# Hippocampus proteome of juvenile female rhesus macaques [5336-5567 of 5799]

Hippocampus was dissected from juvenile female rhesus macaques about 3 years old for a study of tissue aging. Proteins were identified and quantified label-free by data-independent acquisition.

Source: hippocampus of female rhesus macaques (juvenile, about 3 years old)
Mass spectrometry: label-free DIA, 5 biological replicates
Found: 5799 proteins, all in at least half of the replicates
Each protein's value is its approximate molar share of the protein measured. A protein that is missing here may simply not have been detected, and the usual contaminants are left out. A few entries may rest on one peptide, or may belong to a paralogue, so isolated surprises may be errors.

FARP2 (FERM, ARHGEF and pleckstrin domain-containing protein 2): 2.5 ppm, detected in 4 of 5; SPATA20 (Spermatogenesis-associated protein 20): 2.5 ppm, detected in 4 of 5; ADORA2A (Cytospin-A): 2.5 ppm; PDE4B (Phosphodiesterase): 2.5 ppm, detected in 4 of 5; EPN2 (Epsin-2 isoform a): 2.5 ppm, detected in 3 of 5; METTL13 (eEF1A lysine and N-terminal methyltransferase): 2.5 ppm; PPP1R13B (Protein phosphatase 1 regulatory subunit 13B): 2.5 ppm; F7D8B2: 2.5 ppm; A0A1D5QGA4: 2.5 ppm, detected in 3 of 5; SLC5A6 (Sodium-dependent multivitamin transporter): 2.5 ppm; F7A818: 2.5 ppm, detected in 4 of 5; SPTA1 (Spectrin alpha chain, erythrocytic 1): 2.5 ppm; MOCS3 (Adenylyltransferase and sulfurtransferase MOCS3): 2.5 ppm; PSRC1 (Proline and serine rich coiled-coil 1): 2.5 ppm, detected in 4 of 5; CLIP4 (CAP-Gly domain containing linker protein family member 4): 2.5 ppm; DHX57 (Putative ATP-dependent RNA helicase DHX57): 2.5 ppm; ANPEP (Aminopeptidase): 2.5 ppm; F7ACM0: 2.5 ppm; CCDC28A (Coiled-coil domain containing 28A): 2.5 ppm; GPC6 (Glypican 6): 2.5 ppm; EGK_19412 (Pitrilysin metalloproteinase 1): 2.5 ppm, detected in 3 of 5; MUL1 (Mitochondrial ubiquitin ligase activator of NFKB 1): 2.5 ppm; F6T381: 2.5 ppm; AS3MT (Arsenite methyltransferase): 2.4 ppm; EGK_10277 (Calcium homeostasis endoplasmic reticulum protein): 2.4 ppm.
F7GVN8: 2.4 ppm; SLC11A1 (protein-serine/threonine phosphatase): 2.4 ppm; F6WK94: 2.4 ppm; GOLGA5 (Golgin subfamily A member 5): 2.4 ppm, detected in 3 of 5; TMEM198 (Transmembrane protein 198): 2.4 ppm, detected in 3 of 5; CUEDC1 (CUE domain containing 1): 2.4 ppm; BRAT1 (BRCA1 associated ATM activator 1): 2.4 ppm; ETNK1 (ethanolamine kinase): 2.4 ppm, detected in 4 of 5; SLC35B1 (Solute carrier family 35 member B1): 2.4 ppm; ARHGEF40 (Rho guanine nucleotide exchange factor 40): 2.4 ppm; ADHFE1 (Hydroxyacid-oxoacid transhydrogenase, mitochondrial): 2.4 ppm; F6ZPA7: 2.4 ppm; CDKN2AIP (CDKN2A interacting protein): 2.4 ppm; A0A1D5QM34: 2.4 ppm, detected in 4 of 5; MEGF9 (Multiple epidermal growth factor-like domains protein 9): 2.4 ppm, detected in 4 of 5; IKBKB (Inhibitor of nuclear factor kappa B kinase subunit beta): 2.4 ppm; PIGK (GPI-anchor transamidase): 2.4 ppm; PIK3CB (Phosphatidylinositol 4,5-bisphosphate 3-kinase catalytic subunit beta isoform): 2.4 ppm; XPR1 (Solute carrier family 53 member 1): 2.4 ppm; F7CRC2: 2.4 ppm, detected in 4 of 5; RIPOR1 (Rho family-interacting cell polarization regulator 1): 2.4 ppm; OSBPL9 (Oxysterol-binding protein): 2.4 ppm; A0A1D5QQS1: 2.4 ppm, detected in 3 of 5; TMEM41A (Transmembrane protein 41A): 2.4 ppm; KAZN (Kazrin, periplakin interacting protein): 2.4 ppm.
LGI4 (Leucine-rich repeat LGI family member 4): 2.4 ppm; A0A1D5QCM6: 2.4 ppm; ST3GAL6 (Type 2 lactosamine alpha-2,3-sialyltransferase): 2.4 ppm, detected in 4 of 5; A0A1D5Q331: 2.4 ppm, detected in 4 of 5; JAKMIP1 (Janus kinase and microtubule interacting protein 1): 2.4 ppm; TGFB1I1 (Transforming growth factor beta-1-induced transcript 1 protein): 2.4 ppm, detected in 3 of 5; A0A1D5R2D6: 2.3 ppm, detected in 4 of 5; NMD3 (60S ribosomal export protein NMD3): 2.3 ppm; A0A1D5QQX0: 2.3 ppm, detected in 4 of 5; A0A1D5QII0: 2.3 ppm, detected in 4 of 5; ARHGAP12 (Rho GTPase-activating protein 12): 2.3 ppm; LUC7L3 (Luc7-like protein): 2.3 ppm; EGK_00764 (FYVE-type domain-containing protein): 2.3 ppm; UTRN (Utrophin): 2.3 ppm; PIP5KL1 (Phosphatidylinositol 4-phosphate 5-kinase-like protein 1): 2.3 ppm; FKBP9 (peptidylprolyl isomerase): 2.3 ppm; A0A1D5QJZ1: 2.3 ppm; TGFBI (Transforming growth factor-beta-induced protein ig-h3): 2.3 ppm; RBM26 (RNA-binding protein 26): 2.3 ppm; CNTN3 (Contactin 3): 2.3 ppm, detected in 4 of 5; EGK_09114 (UBX domain-containing protein): 2.3 ppm, detected in 3 of 5; VPS9D1 (VPS9 domain containing 1): 2.3 ppm; CTNNA3 (Catenin alpha-3): 2.3 ppm, detected in 4 of 5; FRYL (FRY like transcription coactivator): 2.3 ppm; PIKFYVE (1-phosphatidylinositol 3-phosphate 5-kinase): 2.2 ppm.
A0A1D5Q9T8: 2.2 ppm; BTAF1 (B-TFIID TATA-box binding protein associated factor 1): 2.2 ppm; RELN (Reelin): 2.2 ppm; RAF1 (RAF proto-oncogene serine/threonine-protein kinase): 2.2 ppm; EGK_15697 (Ovarian zinc finger protein): 2.2 ppm; ASB1 (Ankyrin repeat and SOCS box containing 1): 2.2 ppm; CNN1 (Calponin): 2.2 ppm, detected in 3 of 5; A0A1D5R2P7: 2.2 ppm; POLR2A (DNA-directed RNA polymerase subunit): 2.2 ppm; SGPL1 (Sphingosine-1-phosphate lyase 1): 2.2 ppm; C1QL2 (Adiponectin I): 2.2 ppm; CUEDC2 (CUE domain containing 2): 2.2 ppm, detected in 4 of 5; FKBP15 (peptidylprolyl isomerase): 2.2 ppm; F6W8Q9: 2.2 ppm, detected in 4 of 5; MGMT (Methylated-DNA--protein-cysteine methyltransferase): 2.2 ppm; LRRC8B (Leucine rich repeat containing 8 VRAC subunit B): 2.2 ppm; SCAF1 (SR-related CTD associated factor 1): 2.2 ppm; CCDC158 (Coiled-coil domain containing 158): 2.2 ppm; KBTBD7 (Kelch repeat and BTB domain-containing protein 7): 2.2 ppm; PCDH8 (Protocadherin-8): 2.2 ppm; OAS1 (2'-5' oligoadenylate synthase): 2.2 ppm, detected in 3 of 5; N4BP1 (NEDD4-binding protein 1): 2.2 ppm, detected in 3 of 5; STRBP (Spermatid perinuclear RNA-binding protein): 2.2 ppm; SF3B5 (Splicing factor 3B subunit 5): 2.2 ppm, detected in 4 of 5; EGK_10759 (Vasodilator-stimulated phosphoprotein): 2.2 ppm.
STIM2 (Stromal interaction molecule 2): 2.2 ppm, detected in 3 of 5; MICALL1 (MICAL-like protein 1): 2.2 ppm; ABCD2 (ATP binding cassette subfamily D member 2): 2.2 ppm, detected in 3 of 5; F7DX24: 2.2 ppm; ATG12 (Ubiquitin-like protein ATG12): 2.2 ppm, detected in 4 of 5; PLRG1 (Pleiotropic regulator 1): 2.1 ppm; NME7 (NME/NM23 family member 7): 2.1 ppm; TMEM201 (Transmembrane protein 201): 2.1 ppm; ABCB4 (ATP binding cassette subfamily B member 4): 2.1 ppm; KCTD2 (BTB/POZ domain-containing protein KCTD2): 2.1 ppm; A0A1D5Q0Q4: 2.1 ppm, detected in 4 of 5; A0A1D5Q386: 2.1 ppm; ARHGAP18 (Rho GTPase-activating protein 18): 2.1 ppm; PLA2G15 (Lysosomal phospholipase A and acyltransferase): 2.1 ppm; MDM1 (Nuclear protein MDM1): 2.1 ppm, detected in 4 of 5; EGK_05987 (U4/U6.U5 tri-snRNP-associated 110 kDa protein): 2.1 ppm; LIMS1 (LIM and senescent cell antigen-like-containing domain protein): 2.1 ppm; ANAPC1 (Anaphase-promoting complex subunit 1): 2.1 ppm, detected in 4 of 5; DOP1B (DOP1 leucine zipper like protein B): 2.1 ppm; CDK19 (cyclin-dependent kinase): 2.1 ppm; MCF2L (Guanine nucleotide exchange factor DBS): 2.1 ppm, detected in 4 of 5; EMB (Embigin): 2.1 ppm, detected in 3 of 5; TXLNA (Alpha-taxilin): 2.1 ppm; TOR1B (Torsin family 1 member B): 2.1 ppm; A0A1D5QR49 (Cap binding complex dependent translation initiation factor): 2.1 ppm, detected in 3 of 5.
ITIH2 (Inter-alpha-trypsin inhibitor heavy chain 2): 2.1 ppm, detected in 3 of 5; EGK_10405 (V-set and transmembrane domain-containing protein 2B): 2.1 ppm; EIF4EBP3 (Eukaryotic translation initiation factor 4E binding protein 3): 2.1 ppm; ANKIB1 (Ankyrin repeat and IBR domain-containing protein 1): 2.1 ppm; TMEM94 (Transmembrane protein 94): 2.1 ppm; A0A1D5Q693: 2 ppm, detected in 4 of 5; ELMOD2 (ELMO domain containing 2): 2 ppm, detected in 4 of 5; CSRP2 (Cysteine and glycine-rich protein 2): 2 ppm; EGK_00835 (Dedicator of cytokinesis protein 7): 2 ppm; LYRM2 (LYR motif-containing protein 2): 2 ppm; HYPK (Huntingtin interacting protein K): 2 ppm, detected in 4 of 5; A0A1D5Q3X8: 2 ppm; CALU (Calumenin): 2 ppm, detected in 3 of 5; PHAX (Phosphorylated adapter RNA export protein): 2 ppm; F6Q8F4: 2 ppm; KDM5C ([histone H3]-trimethyl-L-lysine(4) demethylase): 2 ppm, detected in 4 of 5; A0A1D5QAG2: 2 ppm, detected in 4 of 5; REEP6 (Receptor expression-enhancing protein): 2 ppm, detected in 3 of 5; EGK_15540 (Actin filament-associated protein 1): 2 ppm; RBM22 (Pre-mRNA-splicing factor RBM22): 2 ppm; EPHX4 (BTB domain containing 8): 2 ppm; FIBCD1 (Fibrinogen C domain containing 1): 2 ppm, detected in 3 of 5; ZFAND1 (Zinc finger AN1-type containing 1): 2 ppm, detected in 4 of 5; A0A1D5Q316: 2 ppm; TCOF1 (Treacle ribosome biosis factor 1): 2 ppm.
KIFC2 (Kinesin-like protein): 2 ppm; GRN (Progranulin): 2 ppm; A0A1D5Q0X5: 2 ppm; CEMIP2 (hyaluronoglucosaminidase): 2 ppm, detected in 4 of 5; MACROH2A2 (Core histone macro-H2A): 2 ppm; VWF (von Willebrand factor): 2 ppm; NINJ1 (Ninjurin-1): 2 ppm; IL1RAP (Interleukin-1 receptor accessory protein): 2 ppm, detected in 4 of 5; EGK_05299 (Rho-related GTP-binding protein RhoQ): 2 ppm; NPDC1 (Neural proliferation, differentiation and control 1): 2 ppm, detected in 4 of 5; F7BXC4: 2 ppm; EPB41L5 (Band 4.1-like protein 5): 2 ppm; ITPKB (Kinase): 2 ppm; DAB1 (DAB adaptor protein 1): 2 ppm; ABI3 (ABI gene family member 3): 2 ppm, detected in 3 of 5; KRT18 (Keratin 18): 2 ppm, detected in 3 of 5; CPSF2 (Cleavage and polyadenylation specificity factor subunit 2): 2 ppm, detected in 4 of 5; GALNT2 (Polypeptide N-acetylgalactosaminyltransferase): 2 ppm; USP39 (ubiquitinyl hydrolase 1): 2 ppm, detected in 4 of 5; SCAF4 (SR-related CTD associated factor 4): 2 ppm, detected in 3 of 5; EGK_20005 (Armadillo-like helical domain-containing protein): 1.9 ppm; ARAP2 (Arf-GAP with Rho-GAP domain, ANK repeat and PH domain-containing protein 2): 1.9 ppm, detected in 3 of 5; MRPL57 (Mitochondrial ribosomal protein L57): 1.9 ppm; F6VJV3: 1.9 ppm, detected in 3 of 5; UQCC3 (Ubiquinol-cytochrome-c reductase complex assembly factor 3): 1.9 ppm, detected in 3 of 5.
APOB (Apolipoprotein B-100): 1.9 ppm, detected in 4 of 5; USP35 (Ubiquitin specific peptidase 35): 1.9 ppm; IGHMBP2 (DNA-binding protein SMUBP-2): 1.9 ppm; ARC (Activity-regulated cytoskeleton-associated protein): 1.9 ppm, detected in 3 of 5; RBM15 (RNA-binding protein 15): 1.9 ppm; A0A1D5QU02: 1.9 ppm; RAB3B (Ras-related protein Rab-3): 1.9 ppm; COG4 (Conserved oligomeric Golgi complex subunit 4): 1.9 ppm; ETNPPL (Ethanolamine-phosphate phospho-lyase): 1.9 ppm, detected in 4 of 5; SAMD12 (Sterile alpha motif domain containing 12): 1.9 ppm, detected in 3 of 5; A0A1D5Q0A4: 1.9 ppm, detected in 4 of 5; RTL10 (G protein subunit beta 1 like): 1.9 ppm; F6QHN1: 1.9 ppm; EPHA7 (Ephrin type-A receptor 7): 1.9 ppm, detected in 4 of 5; A0A1D5QMP3: 1.9 ppm; A0A0H4LVA9 (Immunglobulin light chain variable region): 1.9 ppm; A0A1D5Q633: 1.9 ppm; SMCHD1 (Structural maintenance of chromosomes flexible hinge domain-containing protein 1): 1.9 ppm; EGK_03232 (Voltage-dependent L-type calcium channel subunit alpha): 1.9 ppm; A0A1D5QM47: 1.9 ppm, detected in 4 of 5; GOLT1B (Golgi transport 1B): 1.9 ppm, detected in 3 of 5; PRMT7 (Protein arginine N-methyltransferase): 1.9 ppm; EGK_19168 (Sperm-associated antigen 1): 1.8 ppm, detected in 4 of 5; MED1 (Mediator of RNA polymerase II transcription subunit 1): 1.8 ppm; GLRX2 (Glutaredoxin-2, mitochondrial): 1.8 ppm.
A0A1D5QIT0: 1.8 ppm, detected in 3 of 5; DPYD (Dihydropyrimidine dehydrogenase [NADP(+)]): 1.8 ppm, detected in 4 of 5; PLCB4 (1-phosphatidylinositol 4,5-bisphosphate phosphodiesterase): 1.8 ppm; F6SE63: 1.8 ppm; STRIP2 (Striatin interacting protein 2): 1.8 ppm; A0A1D5REA0: 1.8 ppm; EGK_06647 (Phosphatidylinositol 3,4,5-trisphosphate 5-phosphatase 2): 1.8 ppm, detected in 4 of 5; CNTN6 (Contactin 6): 1.8 ppm, detected in 4 of 5; F7BWU9: 1.8 ppm; LOC697670 (Endosome/lysosome-associated apoptosis and autophagy regulator 1): 1.8 ppm, detected in 3 of 5; LRRFIP2 (Leucine-rich repeat flightless-interacting protein 2): 1.8 ppm, detected in 4 of 5; GPN1 (GPN-loop GTPase): 1.8 ppm, detected in 4 of 5; A0A1D5QWG2: 1.8 ppm, detected in 4 of 5; SLC4A1AP (Solute carrier family 4 member 1 adaptor protein): 1.8 ppm; F7C904: 1.8 ppm; IPO11 (Importin-11): 1.8 ppm, detected in 3 of 5; LRWD1 (Leucine-rich repeat and WD repeat-containing protein 1): 1.8 ppm; A0A1D5RFE5: 1.8 ppm, detected in 4 of 5; DNAJB14 (DnaJ homolog subfamily B member 14): 1.8 ppm; F7GP58: 1.8 ppm, detected in 3 of 5; ZNF638 (Zinc finger protein 638): 1.8 ppm, detected in 4 of 5; EGK_18415 (Maleylacetoacetate isomerase): 1.8 ppm, detected in 3 of 5; F7H3Z3: 1.8 ppm, detected in 4 of 5; AGO2 (Protein argonaute-2): 1.8 ppm, detected in 4 of 5; DENND5A (DENN domain containing 5A): 1.8 ppm.
RASSF5 (Ras association domain-containing protein 5): 1.8 ppm; A0A1D5RJP1: 1.8 ppm; WWOX (WW domain-containing oxidoreductase): 1.8 ppm, detected in 4 of 5; EGK_10584 (Small ribosomal subunit protein uS12m): 1.8 ppm; RHCG (Ammonium transporter Rh type C): 1.8 ppm, detected in 4 of 5; PLXND1 (Plexin-D1): 1.8 ppm; A0A1D5Q499: 1.8 ppm.